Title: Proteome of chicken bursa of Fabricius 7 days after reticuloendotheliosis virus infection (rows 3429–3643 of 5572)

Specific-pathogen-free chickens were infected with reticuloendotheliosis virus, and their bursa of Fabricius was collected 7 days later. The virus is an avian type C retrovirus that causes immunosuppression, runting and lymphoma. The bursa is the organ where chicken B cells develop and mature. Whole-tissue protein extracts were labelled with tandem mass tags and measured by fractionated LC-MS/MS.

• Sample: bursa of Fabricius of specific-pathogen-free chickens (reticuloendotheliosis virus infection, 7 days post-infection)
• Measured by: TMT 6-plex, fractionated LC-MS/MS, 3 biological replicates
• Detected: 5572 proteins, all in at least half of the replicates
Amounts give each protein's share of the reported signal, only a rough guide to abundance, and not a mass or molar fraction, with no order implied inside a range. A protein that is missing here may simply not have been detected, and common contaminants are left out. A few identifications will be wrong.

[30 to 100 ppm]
• A0A1D5P000 (BP28CT domain-containing protein)
• A0A1D5PFW3 (Splicing regulatory glutamic acid and lysine rich protein 1)
• A0A3Q2TSX8 (Latent-transforming growth factor beta-binding protein 2 (Fragment)(predicted))
• A0A3Q2U1W2 (Glutamine amidotransferase type-1 domain-containing protein)
• A0A3Q2U2V8 (Syndecan binding protein 2)
• A0A3Q2UHT5 (S-AdoMet_synt_C domain-containing protein)
• A0A3Q2UHW3 (Guanine nucleotide-binding protein subunit gamma)
• A0A3Q2UM26 (Vav guanine nucleotide exchange factor 1(predicted))
• ABRACL (Costars domain-containing protein) [F1NZC1]
• ACSS1 (Acetyl-coenzyme A synthetase) [F1NLR1]
• AFAP1L2 (Actin filament associated protein 1 like 2) [E1BUF6]
• AFTPH (Aftiphilin) [E1BRT1]
• ALG12 (Mannosyltransferase) [F1P077]
• AMBP (Alpha-1-microglobulin/bikunin precursor(predicted)) [A0A1D5PU00]
• AMDHD2 (N-acetylglucosamine-6-phosphate deacetylase) [F1P5J8]
• ANAPC10 (Anaphase-promoting complex subunit 10) [Q5ZL04]
• ANKHD1 (ANK_REP_REGION domain-containing protein) [E1BXT7]
• ANKRD27 (Ankyrin repeat domain 27(predicted)) [F1NGS0]
• ANKRD28 (Ankyrin repeat domain 28) [A0A3Q2U8S7]
• ARHGAP18 (Rho GTPase activating protein 18) [A0A1D5PSK2]
• ARIH2 (RBR-type E3 ubiquitin transferase) [A0A1D5PCU3]
• AS3MT (Arsenite methyltransferase) [F1NCJ8]
• ATAD1 (ATPase family AAA domain containing 1) [F1NT80]
• ATP2B1 (Plasma membrane calcium-transporting ATPase 1) [Q98SH2]
• ATP5D (ATP synthase F1 subunit delta) [A0A1D5NW93]
• BLOC1S4 (Biogenesis of lysosomal organelles complex 1 subunit 4) [F1NWV3]
• BNAS1 (BASH/BLNK N-terminal associated protein 1) [Q25QX5]
• BRAF (Serine/threonine-protein kinase B-raf) [Q04982]
• BRD1 (Bromodomain-containing protein 1 isoform X2(predicted)) [A0A3Q2U221]
• BRD8 (Bromo domain-containing protein) [A0A1D5PMI9]
• C2CD2 (C2 calcium dependent domain containing 2) [A0A1D5PZ48]
• CAMK2G (Calcium/calmodulin dependent protein kinase II gamma) [F1P1J7]
• CAPN6 (Calpain 6) [E1C312]
• CASP6 (Caspase-6) [A0A1D5PPP7]
• CBX1 (Chromobox protein (CHCB1)) [O93480]
• CCDC53 (WASH complex subunit 3) [E1BYD1]
• CD40 (CD40 molecule(predicted)) [A0A3Q2UBR1]
• CD82 (Tetraspanin) [A0A1D5PPZ3]
• CENPQ (Centromere protein Q) [Q1T764]
• CEP350 (Centrosomal protein 350) [E1C3K2]
• CFAP20 (Cilia- and flagella-associated protein 20) [Q5ZHP3]
• COBL (Cordon-bleu WH2 repeat protein) [A0A1D5PP99]
• COG3 (Component of oligomeric golgi complex 3) [F1NXB9]
• COX17 (Cytochrome c oxidase copper chaperone COX17(predicted)) [F1NPL9]
• CRABP2 (Cellular retinoic acid-binding protein 2) [R4GL88]
• CREG1 (Protein CREG1) [Q5ZJ73]
• CRNKL1 (Crooked neck pre-mRNA splicing factor 1) [F1P3Q8]
• CSTF3 (Suf domain-containing protein) [Q5F4A0]
• CUL2 (CULLIN_2 domain-containing protein) [F1N829]
• CWC27 (CWC27 spliceosome associated cyclophilin) [A0A1L1RWB5]
• CYP2J22 (Cytochrome P450 2J2(predicted)) [A0A1L1RRG6]
• DCHS1 (Protocadherin-16(predicted)) [E1C566]
• DCP1A (Decapping mRNA 1A) [A0A1D5PQ74]
• DDB2 (DNA damage-binding protein 2) [Q5ZJL7]
• DDHD1 (DDHD domain containing 1) [E1C0T5]
• DDX20 (DEAD-box helicase 20) [F1P5C0]
• DENND4C (DENN domain containing 4C) [A0A1D5NWK8]
• DER (D-erythrulose reductase) [Q8JIS3]
• DNAJB12 (J domain-containing protein) [A0A1D5P1X0]
• DNAJC8 (DnaJ heat shock protein family (Hsp40) member C8) [F1ND15]
• DSCR3 (VPS26 endosomal protein sorting factor C) [A0A3Q2U421]
• DTWD1 (DTW domain containing 1) [E1C9D8]
• DUSP12 (Dual specificity phosphatase 12(predicted)) [F1N842]
• E1BWB1 (BAF chromatin remodeling complex subunit BCL7A)
• EDEM3 (alpha-1,2-Mannosidase) [A0A1D5PEI6]
• ELMO2 (Engulfment and cell motility 2) [A0A3Q2UB91]
• ENDOG (Endonuclease G) [R4GIU0]
• ENOPH1 (Enolase-phosphatase E1) [A0A1L1RQM2]
• EXOG (Exo/endonuclease G) [F1NCN1]
• EXOSC7 (Exosome component 7(predicted)) [A0A1D5P0B9]
• F1NA58 (Calponin-homology (CH) domain-containing protein)
• F1NVG3 (MCM3AP_GANP domain-containing protein)
• F2RL1 (G_PROTEIN_RECEP_F1_2 domain-containing protein) [Q5F4D0]
• FAM91A1 (Family with sequence similarity 91 member A1) [A0A1D5NU70]
• FNDC1 (Fibronectin type III domain containing 1) [F1NSG1]
• GALE (UDP-glucose 4-epimerase) [F1NWD1]
• GAS7 (Growth arrest specific 7) [A0A1D5PZQ9]
• GIPC1 (GIPC PDZ domain containing family member 1) [A0A3Q2U7V2]
• GOLGA7 (Golgin subfamily A member 7) [Q5ZLC9]
• GRK2 (G protein-coupled receptor kinase) [A0A1D5NUU0]
• GRK3 (G protein-coupled receptor kinase) [A0A3Q3A726]
• GSTK1 (Glutathione S-transferase kappa) [F1N9G6]
• GTF3A (General transcription factor IIIA(predicted)) [F1P2M2]
• HABP4 (Intracellular hyaluronan-binding protein 4) [Q9I9R0]
• HELZ (Helicase with zinc finger) [R4GME5]
• HEPH (Hephaestin) [A0A1D5PB38]
• HMGCL (Hydroxymethylglutaryl-CoA lyase, mitochondrial) [P35915]
• HMGCR (3-hydroxy-3-methylglutaryl coenzyme A reductase) [E1C420]
• HPCAL1 (Hippocalcin-like protein 1) [P42324]
• IL2RG (Fibronectin type-III domain-containing protein) [A0A1D5PKP8]
• IRF2BP2 (IRF-2BP1_2 domain-containing protein) [A0A3Q3B0A5]
• IRF5 (IRF tryptophan pentad repeat domain-containing protein) [A0A1D5PAU6]
• ITIH2 (Inter-alpha inhibitor heavy chain 2(predicted)) [F1NIU3]
• ITPKC (Kinase) [A0A3Q2UD35]
• IVNS1ABP (Influenza virus NS1A binding protein) [A0A1D5NXS8]
• JUND (Transcription factor JunD) [P27921]
• KAT6A (Histone acetyltransferase) [F1NT94]
• KAT7 (Histone acetyltransferase) [A0A1D6UPT7]
• KIAA0100 [F1NMK5]
• KIAA2013 [F1NMF5]
• KIF3A (Kinesin-like protein) [F1NIP3]
• LACTB2 (Lactamase_B domain-containing protein) [A0A1D5PPU3]
• LIMD1 (LIM domains containing 1) [A0A1D5PYB7]
• LIN7C (Protein lin-7 homolog C) [Q5F425]
• LOC100858460 (Arf-GAP with dual PH domain-containing protein 1(predicted)) [E1C0U6]
• LOC101747844 (Carbohydrate sulfotransferase) [F1NY83]
• LOC422151 (Fibronectin type-III domain-containing protein 3a (Fragment)(predicted)) [A0A3Q2U734]
• LOC423110 (Rab-GAP TBC domain-containing protein) [A0A1D5PDP5]
• LOC425462 (Roc domain-containing protein) [E1BUY9]
• LRRC40 (Leucine-rich repeat-containing protein 40) [Q5ZLN0]
• MAD2L1 (HORMA domain-containing protein) [A0A1L1RLV7]
• MCTS1 (Malignant T-cell-amplified sequence 1) [Q5ZI42]
• MEAK7 (MTOR-associated protein MEAK7) [Q5ZJX5]
• MERTK (C-eyk protein(predicted)) [F1P3V0]
• MORF4L2 (MRG domain-containing protein) [F1P0X0]
• MRPL12 (Mitochondrial ribosomal protein L12) [A0A1L1RTR9]
• MRPL45 (Tim44 domain-containing protein) [A0A1D5P5X8]
• MRPL47 (Mitochondrial ribosomal protein L47) [A0A1L1RWY1]
• MRPS36 (Mitochondrial ribosomal protein S36) [F1N8U1]
• MSRA (Methionine sulfoxide reductase A) [A0A1L1RM56]
• MTMR12 (Myotubularin related protein 12) [F1NQP5]
• MTMR14 (Myotubularin-related protein 14 isoform B(predicted)) [A0A3Q2TRS4]
• MVB12A (Multivesicular body subunit 12A) [Q5ZJX7]
• MX (Interferon-induced GTP-binding protein Mx) [Q90597]
• NAA50 (N-acetyltransferase domain-containing protein) [A0A1D5NYR0]
• NDC1 (NDC1 transmembrane nucleoporin) [A0A1D5PEZ5]
• NDUFS3 (Complex1_30kDa domain-containing protein) [F1ND23]
• NDUFS8 (NADH:ubiquinone oxidoreductase core subunit S8) [A0A1D5PE41]
• NEK6 (Protein kinase domain-containing protein) [Q5F3L5]
• NFATC2 (Nuclear factor of activated T cells 2) [A0A3Q2U304]
• NKAPL (Nkap_C domain-containing protein) [Q5ZIJ3]
• NOL8 (Nucleolar protein 8) [E1BT63]
• NOL9 (Nucleolar protein 9) [R4GMK6]
• NOM1 (Nucleolar protein with MIF4G domain 1) [F1P1C9]
• NUCKS1 (JC7(predicted)) [A0A3Q2UD21]
• OCLN (Occludin) [Q91049]
• ogchi (Alpha-1-acid glycoprotein) [Q8JIG5]
• OLFML3 (Olfactomedin-like protein 3) [Q25C36]
• OSBPL2 (Oxysterol-binding protein) [A0A3Q2UG39]
• PAK1 (Non-specific serine/threonine protein kinase) [E1C3P6]
• PHF10 (PHD finger protein 10) [A0A1D5NX83]
• PIAS1 (Protein inhibitor of activated STAT 1(predicted)) [A0A1D5P1W4]
• PISD (Phosphatidylserine decarboxylase proenzyme, mitochondrial) [F1NIN3]
• PKM (Pyruvate kinase PKM) [P00548]
• PMS1 (HMG box domain-containing protein) [A0A1D5NZ03]
• POLR3B (DNA-directed RNA polymerase subunit beta) [A0A3Q2UB09]
• PSMD12 (PCI domain-containing protein) [F1NPQ0]
• PSMG1 (Proteasome assembly chaperone 1) [Q5F3H4]
• PTCD1 (Pentatricopeptide repeat-containing protein 1, mitochondrial(predicted)) [F1NIF9]
• PTPA (Serine/threonine-protein phosphatase 2A activator) [Q5ZM56]
• PTPRJ (Receptor-type tyrosine-protein phosphatase eta) [Q9W6V5]
• PTRH2 (Peptidyl-tRNA hydrolase 2(predicted)) [E1BWS4]
• Q08392 (Glutathione S-transferase)
• R4GLF5 (SAP30 like)
• RAD18 (RAD18 E3 ubiquitin protein ligase(predicted)) [A0A1L1RMX1]
• RALB (RAS like proto-oncogene B) [E1BVT0]
• RAP1GAP2 (Rap1 GTPase-activating protein 2) [Q5ZMV8]
• RBBP7 (Histone-binding protein RBBP7) [Q9I8G9]
• RBM7 (RRM domain-containing protein) [F1NGK7]
• RBMX2 (RRM domain-containing protein) [A0A3Q2U223]
• RFC5 (Replication factor C subunit 5) [A0A1L1RNZ5]
• RNF123 (E3 ubiquitin-protein ligase RNF123(predicted)) [E1C5W8]
• RNF214 (Ring finger protein 214) [A0A1D5P3Z9]
• RPEL1 (Ribulose-phosphate 3-epimerase(predicted)) [A0A3Q2U5M7]
• RREB1 (Ras-responsive element-binding protein 1) [O57415]
• RRP7A (RRP7 domain-containing protein) [A0A1L1RS10]
• SBDS (Ribosome maturation protein SBDS) [Q5ZIY4]
• SCAMP3 (Secretory carrier-associated membrane protein) [A0A3Q3AUY5]
• SCAPER (S-phase cyclin A associated protein in the ER) [F1NC46]
• SDC4 (Syndecan-4) [P49416]
• SERPINF2 (Serpin family F member 2) [F1NAR5]
• SGTB (TPR_REGION domain-containing protein) [F1NA82]
• SLC4A1 (Band 3 anion transport protein) [P15575]
• SNAP91 (ENTH domain-containing protein) [A0A3Q2UH06]
• SNRPGP15 (Small nuclear ribonucleoprotein G) [E1C8V9]
• SNTB2 (Syntrophin beta 2) [R4GLT4]
• SORT1 (Sortilin) [A0A1D5PNT8]
• SPARC (SPARC) [P36377]
• SPG21 (AB hydrolase-1 domain-containing protein) [R4GJ87]
• SPINT1 (Kunitz-type protease inhibitor 1 (Fragment)(predicted)) [A0A3Q2U5H4]
• SPR (Sepiapterin reductase) [E1C4L3]
• SPTLC1 (Serine palmitoyltransferase long chain base subunit 1) [E1BQI0]
• SQLE (SE domain-containing protein) [A0A1D5NWK3]
• SRP14 (Signal recognition particle protein(predicted)) [Q5ZIE3]
• STAT2 (Signal transducer and activator of transcription) [A0A1D5PIV4]
• STX5 (Syntaxin 5) [A0A3Q2UFW3]
• SUMO1 (Small ubiquitin-related modifier 1) [Q8QGH2]
• TBC1D8B (TBC1 domain family member 8B) [F1NGZ2]
• TBC1D9B (TBC1 domain family member 9B) [E1C2K7]
• TBP (TATA-box-binding protein) [O13270]
• TNFAIP2 (TNF alpha induced protein 2) [F1P1L5]
• TRAPPC3 (Trafficking protein particle complex subunit 3) [Q5ZI57]
• TSNAX (Translin-associated protein X (Fragment)(predicted)) [A0A1D5PPF7]
• TSPAN8 (Tetraspanin) [E1C3Y3]
• TXNDC12 (Thioredoxin domain-containing protein) [F1NLC7]
• TXNDC9 (Thioredoxin domain containing 9) [A0A1D5PB91]
• UAP1 (UDP-N-acetylglucosamine pyrophosphorylase 1) [A0A1D5PAQ3]
• UBE2D2 (Ubiquitin conjugating enzyme E2 D2) [A0A1D5P0Q4]
• USF1 (BHLH domain-containing protein) [A0A1D5PN00]
• VPS16 (Vacuolar protein sorting-associated protein 16 homolog) [A0A3Q2U2L2]
• VPS72 (Vacuolar protein sorting 72 homolog) [H9KYW9]
• VSIG10L (Ig-like domain-containing protein) [A0A1L1RZC3]
• WDR90 (WD repeat domain 90) [F1NPE2]
• WWP2 (E3 ubiquitin-protein ligase) [E1C3L4]
• YEATS2 (YEATS domain containing 2) [A0A1D5NX41]
• YIPF3 (Protein YIPF3) [Q5F384]
• YRDC (YrdC N6-threonylcarbamoyltransferase domain containing) [R4GGW9]
• YRK (Proto-oncogene tyrosine-protein kinase Yrk) [Q02977]
• YTHDC2 (YTH domain containing 2) [F1NS70]
• YTHDF1 (YTH domain-containing protein) [Q5ZME7]
• YWHAG (14-3-3 protein gamma) [Q5F3W6]
• ZDHHC5 (Palmitoyltransferase) [F1NXK3]
• ZHX2 (Zinc fingers and homeoboxes 2) [A0A1D5PYW2]
• ZNF330 (Zinc finger protein 330(predicted)) [E1C2N4]
• ZNF639 (Zinc finger protein 639(predicted)) [A0A1L1RKK6]